**ZMO1604, Phosphodiesterase I, Zymomonas mobilis**

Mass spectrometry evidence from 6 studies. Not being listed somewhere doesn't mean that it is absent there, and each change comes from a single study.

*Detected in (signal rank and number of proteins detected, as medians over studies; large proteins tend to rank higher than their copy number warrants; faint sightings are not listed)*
* cultured cells — rank 720 of 1500 (6 studies, 570 to 860)

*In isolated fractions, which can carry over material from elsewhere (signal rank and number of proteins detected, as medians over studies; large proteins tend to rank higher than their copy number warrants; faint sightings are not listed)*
* cultured cells, culture medium — rank 200 of 1200 (1 study)

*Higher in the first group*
* cell pellets of Zymomonas mobilis ZM4 expressing Caulobacter crescentus glycosyl hydrolase GH3 | cellobiose-adapted growth vs glucose growth | 1.6-fold (n=3)
* Zymomonas mobilis ZM4 cells grown in minimal medium with glucose vs Zymomonas mobilis ZM4 cells grown in rich medium with glucose | minimal vs rich medium, anaerobic, growth phase | 1.5-fold (n=3)
* Zymomonas mobilis ZM4 cultures grown anaerobically | 0.3 M ethanol vs untreated minimal medium | 1.6-fold (n=3)

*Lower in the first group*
* xylose-utilizing Zymomonas mobilis 2032 cells fermenting synthetic hydrolysate | lignocellulose-derived inhibitors vs none, late-glucose phase | 1.5-fold (n=3)
* xylose-utilizing Zymomonas mobilis 2032 cells fermenting synthetic hydrolysate | lignocellulose-derived inhibitors vs none, early-xylose phase | 1.7-fold (n=3)
* extracellular fraction (culture supernatant) of Zymomonas mobilis ZM4 expressing Caulobacter crescentus glycosyl hydrolase GH3 | cellobiose-adapted growth vs glucose growth | 1.7-fold (n=3)
* extracellular fraction (culture supernatant) of Zymomonas mobilis ZM4 expressing Caulobacter crescentus glycosyl hydrolase GH3 | sucrose-adapted growth vs glucose growth | 2.4-fold (n=3)
* Zymomonas mobilis ZM4 cultures grown anaerobically | 100% hydrolysate vs minimal medium | 2.7-fold (n=3)